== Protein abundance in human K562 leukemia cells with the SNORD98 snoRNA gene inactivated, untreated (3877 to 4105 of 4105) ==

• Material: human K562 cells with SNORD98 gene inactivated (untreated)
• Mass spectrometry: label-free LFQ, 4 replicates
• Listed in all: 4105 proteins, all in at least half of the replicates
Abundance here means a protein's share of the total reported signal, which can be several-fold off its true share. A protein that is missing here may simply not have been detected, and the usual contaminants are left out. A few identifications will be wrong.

• POLG2 (DNA polymerase subunit gamma-2)  11 ppm
• MED12 (Mediator of RNA polymerase II transcription subunit 12)  11 ppm
• ESRRA (Steroid hormone receptor ERR1)  11 ppm
• NOP9 (Nucleolar protein 9)  11 ppm
• SLC25A25 (Mitochondrial adenyl nucleotide antiporter SLC25A25)  11 ppm
• TOPBP1 (DNA topoisomerase 2-binding protein 1)  11 ppm
• DPH6 (Diphthine--ammonia ligase)  11 ppm
• TOM1 (Target of Myb1 membrane trafficking protein)  11 ppm
• FAM118A (Protein FAM118A)  11 ppm
• ZNF609 (Zinc finger protein 609)  11 ppm
• RPAP2 (Putative RNA polymerase II subunit B1 CTD phosphatase RPAP2)  11 ppm
• MALSU1 (Mitochondrial assembly of ribosomal large subunit protein 1)  11 ppm
• RAPGEF6 (Rap guanine nucleotide exchange factor 6)  11 ppm
• CWC25 (Pre-mRNA-splicing factor CWC25 homolog)  11 ppm
• LGALS8 (Galectin-8)  11 ppm
• COG3 (Conserved oligomeric Golgi complex subunit 3)  11 ppm
• NFATC3 (Nuclear factor of activated T-cells, cytoplasmic 3)  11 ppm
• RFK (Riboflavin kinase)  11 ppm
• STK11 (Serine/threonine-protein kinase STK11)  11 ppm
• CNNM3 (Metal transporter CNNM3)  11 ppm
• PSEN2 (Presenilin-2)  11 ppm
• PEX1 (Peroxisomal ATPase PEX1)  11 ppm
• CNST (Consortin)  11 ppm
• ACBD6 (Acyl-CoA-binding domain-containing protein 6)  11 ppm
• ZNF280C (Zinc finger protein 280C)  11 ppm
• DROSHA (Ribonuclease 3)  11 ppm
• BRPF1 (Peregrin)  11 ppm
• NSRP1 (Nuclear speckle splicing regulatory protein 1)  11 ppm
• TRAF6 (TNF receptor-associated factor 6)  11 ppm
• HIGD2A (HIG1 domain family member 2A, mitochondrial)  11 ppm
• MARS2 (Methionine--tRNA ligase, mitochondrial)  11 ppm
• GSTCD (Glutathione S-transferase C-terminal domain-containing protein)  11 ppm
• FBXL20 (F-box/LRR-repeat protein 20)  11 ppm
• GCFC2 (Intron Large complex component GCFC2)  11 ppm
• VPS28 (Vacuolar protein sorting-associated protein 28 homolog)  10 ppm
• RABGGTA (Geranylgeranyl transferase type-2 subunit alpha)  10 ppm
• MICALL2 (MICAL-like protein 2)  10 ppm
• FLCN (Folliculin)  10 ppm
• EXOC3L2 (Exocyst complex component 3-like protein 2)  10 ppm
• FHL2 (Four and a half LIM domains protein 2)  10 ppm
• FSAF1 (40S small subunit processome assembly factor 1)  10 ppm
• APOBR (Apolipoprotein B receptor)  10 ppm
• ALDH1L2 (Mitochondrial 10-formyltetrahydrofolate dehydrogenase)  10 ppm
• RANBP6 (Ran-binding protein 6)  10 ppm
• USP20 (Ubiquitin carboxyl-terminal hydrolase 20)  10 ppm
• FAHD2B (Oxaloacetate tautomerase FAHD2B, mitochondrial)  10 ppm
• PTPMT1 (Phosphatidylglycerophosphatase and protein-tyrosine phosphatase 1)  10 ppm
• SPATS2 (Spermatogenesis-associated serine-rich protein 2)  10 ppm
• FNDC3A (Fibronectin type-III domain-containing protein 3A)  10 ppm
• HYCC1 (Hyccin)  10 ppm
• LZIC (Protein LZIC)  10 ppm
• CLASRP (CLK4-associating serine/arginine rich protein)  10 ppm
• GINS2 (DNA replication complex GINS protein PSF2)  9.9 ppm
• HECTD3 (E3 ubiquitin-protein ligase HECTD3)  9.9 ppm
• RAMACL/RAMAC (RNA guanine-N7 methyltransferase-activating subunit-like protein)  9.9 ppm
• SSX2 (Protein SSX2)  9.9 ppm
• MACO1 (Macoilin)  9.9 ppm
• NMI (N-myc-interactor)  9.8 ppm
• S100P (Protein S100-P)  9.8 ppm
• CCNY (Cyclin-Y)  9.8 ppm
• SLC30A1 (Proton-coupled zinc antiporter SLC30A1)  9.8 ppm
• DHX57 (Putative ATP-dependent RNA helicase DHX57)  9.8 ppm
• MAP2K7 (Dual specificity mitogen-activated protein kinase kinase 7)  9.8 ppm
• HAUS5 (HAUS augmin-like complex subunit 5)  9.7 ppm
• STX12 (Syntaxin-12)  9.7 ppm
• USP25 (Ubiquitin carboxyl-terminal hydrolase 25)  9.6 ppm
• ZDHHC3 (Palmitoyltransferase ZDHHC3)  9.6 ppm
• OIP5 (Protein Mis18-beta)  9.6 ppm
• MED15 (Mediator of RNA polymerase II transcription subunit 15)  9.6 ppm
• DHRS7B (Dehydrogenase/reductase SDR family member 7B)  9.6 ppm
• ATP11B (Phospholipid-transporting ATPase IF)  9.5 ppm
• SAMD4B (Protein Smaug homolog 2)  9.5 ppm
• FCHO2 (F-BAR domain only protein 2)  9.5 ppm
• RRM2B (Ribonucleoside-diphosphate reductase subunit M2 B)  9.4 ppm
• HUS1 (Checkpoint protein HUS1)  9.4 ppm
• MAPK3 (Mitogen-activated protein kinase 3)  9.4 ppm
• MTFP1 (Mitochondrial fission process protein 1)  9.4 ppm
• TMOD1 (Tropomodulin-1)  9.4 ppm
• DERL1 (Derlin-1)  9.3 ppm
• SPG7 (Mitochondrial inner membrane m-AAA protease component paraplegin)  9.3 ppm
• TRIM59 (Tripartite motif-containing protein 59)  9.3 ppm
• TMED1 (Transmembrane emp24 domain-containing protein 1)  9.3 ppm
• DPAGT1 (UDP-N-acetylglucosamine--dolichyl-phosphate N-acetylglucosaminephosphotransferase)  9.2 ppm
• DNAJC5 (DnaJ homolog subfamily C member 5)  9.2 ppm
• ZNF593 (Zinc finger protein 593)  9.2 ppm
• NDE1 (Nuclear distribution protein nudE homolog 1)  9.2 ppm
• CHD2 (Chromodomain-helicase-DNA-binding protein 2)  9.1 ppm
• KDM5C (Lysine-specific demethylase 5C)  9 ppm
• SENP8 (Sentrin-specific protease 8)  8.9 ppm
• PBXIP1 (Pre-B-cell leukemia transcription factor-interacting protein 1)  8.9 ppm
• CIT (Citron Rho-interacting kinase)  8.9 ppm
• UBL5 (Ubiquitin-like protein 5)  8.8 ppm
• VPS4B (Vacuolar protein sorting-associated protein 4B)  8.8 ppm
• ZKSCAN1 (Zinc finger protein with KRAB and SCAN domains 1)  8.8 ppm
• AMPD3 (AMP deaminase 3)  8.7 ppm
• WEE1 (Wee1-like protein kinase)  8.6 ppm
• RRAGA (Ras-related GTP-binding protein A)  8.6 ppm
• UBE2J1 (Ubiquitin-conjugating enzyme E2 J1)  8.6 ppm
• SDR39U1 (Epimerase family protein SDR39U1)  8.5 ppm
• TAF2 (Transcription initiation factor TFIID subunit 2)  8.4 ppm
• INTS6 (Integrator complex subunit 6)  8.3 ppm
• B2M (Beta-2-microglobulin)  8.3 ppm
• ATPAF2 (ATP synthase mitochondrial F1 complex assembly factor 2)  8.2 ppm
• POLE2 (DNA polymerase epsilon subunit 2)  8.2 ppm
• TIMELESS (Protein timeless homolog)  8.1 ppm
• ZCRB1 (Zinc finger CCHC-type and RNA-binding motif-containing protein 1)  8.1 ppm
• CCDC77 (Coiled-coil domain-containing protein 77)  8 ppm
• ZNF428 (Zinc finger protein 428)  7.9 ppm
• RBM45 (RNA-binding protein 45)  7.8 ppm
• ARHGAP25 (Rho GTPase-activating protein 25)  7.8 ppm
• UBAC2 (Ubiquitin-associated domain-containing protein 2)  7.8 ppm
• SMARCD1 (SWI/SNF-related matrix-associated actin-dependent regulator of chromatin subfamily D member 1)  7.8 ppm
• MCFD2 (Multiple coagulation factor deficiency protein 2)  7.8 ppm
• RIOK3 (Serine/threonine-protein kinase RIO3)  7.7 ppm
• TAOK2 (Serine/threonine-protein kinase TAO2)  7.7 ppm
• TRUB1 (Pseudouridylate synthase TRUB1)  7.6 ppm
• TRNAU1AP (tRNA selenocysteine 1-associated protein 1)  7.6 ppm
• EDARADD (Ectodysplasin-A receptor-associated adapter protein)  7.5 ppm
• TTC38 (Tetratricopeptide repeat protein 38)  7.5 ppm
• PIGG (GPI ethanolamine phosphate transferase 2, catalytic subunit)  7.4 ppm
• NR3C1 (Glucocorticoid receptor)  7.4 ppm
• PIK3CG (Phosphatidylinositol 4,5-bisphosphate 3-kinase catalytic subunit gamma isoform)  7.4 ppm
• POGLUT3 (Protein O-glucosyltransferase 3)  7.4 ppm
• LIN9 (Protein lin-9 homolog)  7.4 ppm
• VAV1 (Proto-oncogene vav)  7.3 ppm
• FAM210B (Protein FAM210B, mitochondrial)  7.3 ppm
• TOR2A (Torsin-2A)  7.2 ppm
• TMEM41A (Transmembrane protein 41A)  7.2 ppm
• ACTR5 (Actin-related protein 5)  7.1 ppm
• CRNKL1 (Crooked neck-like protein 1)  7.1 ppm
• ANKRD52 (Serine/threonine-protein phosphatase 6 regulatory ankyrin repeat subunit C)  7.1 ppm
• CIAO3 (Cytosolic iron-sulfur assembly component 3)  7.1 ppm
• MORF4L1 (Mortality factor 4-like protein 1)  7.1 ppm
• WDR91 (WD repeat-containing protein 91)  7 ppm
• SAMD1 (Sterile alpha motif domain-containing protein 1)  7 ppm
• FIS1 (Mitochondrial fission 1 protein)  6.9 ppm
• TNFRSF10B (Tumor necrosis factor receptor superfamily member 10B)  6.9 ppm
• QSOX2 (Sulfhydryl oxidase 2)  6.9 ppm
• SHOC2 (Leucine-rich repeat protein SHOC-2)  6.9 ppm
• ATP6AP2 (Renin receptor)  6.8 ppm
• KLHL11 (Kelch-like protein 11)  6.8 ppm
• SLC43A1 (Large neutral amino acids transporter small subunit 3)  6.8 ppm
• MRRF (Ribosome-recycling factor, mitochondrial)  6.7 ppm
• PUM2 (Pumilio homolog 2)  6.7 ppm
• WRAP53 (Telomerase Cajal body protein 1)  6.7 ppm
• DOK3 (Docking protein 3)  6.7 ppm
• ITGAV (Integrin alpha-V)  6.7 ppm
• PEX13 (Peroxisomal membrane protein PEX13)  6.7 ppm
• SELENOO (Protein adenylyltransferase SelO, mitochondrial)  6.6 ppm
• HEATR5A (HEAT repeat-containing protein 5A)  6.6 ppm
• FAHD1 (Oxaloacetate tautomerase FAHD1, mitochondrial)  6.6 ppm
• IFRD2 (Interferon-related developmental regulator 2)  6.5 ppm
• MBD4 (Methyl-CpG-binding domain protein 4)  6.4 ppm
• ANXA3 (Annexin A3)  6.3 ppm
• CHMP7 (Charged multivesicular body protein 7)  6.2 ppm
• RABGGTB (Geranylgeranyl transferase type-2 subunit beta)  6.2 ppm
• FLYWCH2 (FLYWCH family member 2)  6.1 ppm
• TRAPPC2/TRAPPC2B (Trafficking protein particle complex subunit 2)  6.1 ppm
• FBRS (Probable fibrosin-1)  6.1 ppm
• ARFGAP3 (ADP-ribosylation factor GTPase-activating protein 3)  6.1 ppm
• PHF19 (PHD finger protein 19)  6.1 ppm
• CCNDBP1 (Cyclin-D1-binding protein 1)  6.1 ppm
• DCAF11 (DDB1- and CUL4-associated factor 11)  6.1 ppm
• MORF4L2 (Mortality factor 4-like protein 2)  6 ppm
• ARAP3 (Arf-GAP with Rho-GAP domain, ANK repeat and PH domain-containing protein 3)  5.9 ppm
• ZYG11B (Protein zyg-11 homolog B)  5.8 ppm
• FCSK (L-fucose kinase)  5.8 ppm
• ARHGEF12 (Rho guanine nucleotide exchange factor 12)  5.7 ppm
• PPP6R2 (Serine/threonine-protein phosphatase 6 regulatory subunit 2)  5.7 ppm
• TBL1X (F-box-like/WD repeat-containing protein TBL1X)  5.7 ppm
• HEBP1 (Heme-binding protein 1)  5.7 ppm
• FAM210A (Protein FAM210A)  5.7 ppm
• ST3GAL2 (CMP-N-acetylneuraminate-beta-galactosamide-alpha-2,3-sialyltransferase 2)  5.7 ppm
• YIF1A (Protein YIF1A)  5.6 ppm
• MTMR6 (Phosphatidylinositol-3,5-bisphosphate 3-phosphatase MTMR6)  5.6 ppm
• INF2 (Inverted formin-2)  5.6 ppm
• NSMCE1 (Non-structural maintenance of chromosomes element 1 homolog)  5.6 ppm
• SCO2 (Protein SCO2 homolog, mitochondrial)  5.6 ppm
• TUT4 (Terminal uridylyltransferase 4)  5.5 ppm
• ASAP1 (Arf-GAP with SH3 domain, ANK repeat and PH domain-containing protein 1)  5.5 ppm
• TAF4 (Transcription initiation factor TFIID subunit 4)  5.4 ppm
• EIF4G3 (Eukaryotic translation initiation factor 4 gamma 3)  5.4 ppm
• RENBP (N-acylglucosamine 2-epimerase)  5.3 ppm
• NCOA3 (Nuclear receptor coactivator 3)  5.3 ppm
• MAP2K4 (Dual specificity mitogen-activated protein kinase kinase 4)  5.2 ppm
• SPTAN1 (Spectrin alpha chain, non-erythrocytic 1)  5.2 ppm
• H2BC12L/H2BC12 (Histone H2B type F-S)  5.2 ppm
• SORBS1 (Sorbin and SH3 domain-containing protein 1)  5.2 ppm
• XXYLT1 (Xyloside xylosyltransferase 1)  5.2 ppm
• LRRC8A (Volume-regulated anion channel subunit LRRC8A)  5.1 ppm
• PLIN2 (Perilipin-2)  5.1 ppm
• ATP2C1 (Calcium-transporting ATPase type 2C member 1)  5.1 ppm
• CHMP1B (Charged multivesicular body protein 1b)  5.1 ppm
• CHMP5 (Charged multivesicular body protein 5)  5.1 ppm
• KDM6A (Lysine-specific demethylase 6A)  5 ppm
• DTWD1 (tRNA-uridine aminocarboxypropyltransferase 1)  5 ppm
• ST6GAL1 (Beta-galactoside alpha-2,6-sialyltransferase 1)  5 ppm
• ESS2 (Splicing factor ESS-2 homolog)  5 ppm
• RALGAPB (Ral GTPase-activating protein subunit beta)  5 ppm
• APPL1 (DCC-interacting protein 13-alpha)  4.9 ppm
• SGF29 (SAGA-associated factor 29)  4.9 ppm
• VPS41 (Vacuolar protein sorting-associated protein 41 homolog)  4.9 ppm
• MIDEAS (Mitotic deacetylase-associated SANT domain protein)  4.8 ppm
• CD44 (CD44 antigen)  4.8 ppm
• CENPE (Centromere-associated protein E)  4.7 ppm
• RC3H1 (Roquin-1)  4.7 ppm
• CRADD (Death domain-containing protein CRADD)  4.7 ppm
• MBD1 (Methyl-CpG-binding domain protein 1)  4.6 ppm
• TGOLN2 (Trans-Golgi network integral membrane protein 2)  4.5 ppm
• RNF25 (E3 ubiquitin-protein ligase RNF25)  4.4 ppm
• AKR1B1 (Aldo-keto reductase family 1 member B1)  4.4 ppm
• ATF6B (Cyclic AMP-dependent transcription factor ATF-6 beta)  4.3 ppm
• NAT14 (Probable N-acetyltransferase 14)  4.3 ppm
• DHTKD1 (2-oxoadipate dehydrogenase complex component E1)  4.2 ppm
• ARG2 (Arginase-2, mitochondrial)  4.1 ppm
• TMEM164 (Transmembrane protein 164)  4.1 ppm
• KANSL3 (KAT8 regulatory NSL complex subunit 3)  4.1 ppm
• KDM1B (Lysine-specific histone demethylase 2)  4.1 ppm
• PIK3C2A (Phosphatidylinositol 4-phosphate 3-kinase C2 domain-containing subunit alpha)  4 ppm
• B3GAT3 (Galactosylgalactosylxylosylprotein 3-beta-glucuronosyltransferase 3)  3.8 ppm
• PARP2 (Poly [ADP-ribose] polymerase 2)  3.4 ppm
• CDC25C (M-phase inducer phosphatase 3)  3.4 ppm
• INPP4A (Inositol polyphosphate-4-phosphatase type I A)  3.3 ppm
• TROAP (Tastin)  3 ppm
• TWNK (Twinkle mtDNA helicase)  3 ppm
• THAP11 (THAP domain-containing protein 11)  2.9 ppm
• PHLDB1 (Pleckstrin homology-like domain family B member 1)  2.5 ppm
• IQGAP3 (Ras GTPase-activating-like protein IQGAP3)  2.4 ppm
• ATP5MC1/ATP5MC2/ATP5MC3 (ATP synthase F(0) complex subunit C1, mitochondrial)  2 ppm